SCP2 – Sterol carrier protein 2, Oryctolagus cuniculus

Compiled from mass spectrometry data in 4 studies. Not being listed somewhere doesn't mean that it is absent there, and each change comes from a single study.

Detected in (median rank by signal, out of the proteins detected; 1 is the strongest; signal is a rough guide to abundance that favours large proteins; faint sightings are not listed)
- liver (Oryctolagus cuniculus with Rabbit haemorrhagic disease virus); #280 of 1200 (1 study)
- heart left ventricle; #720 of 4300 (1 study)
- liver; #380 of 970 (2 studies, 320 to 440)
- adipose-derived mesenchymal stem cells; #1100 of 1800 (1 study)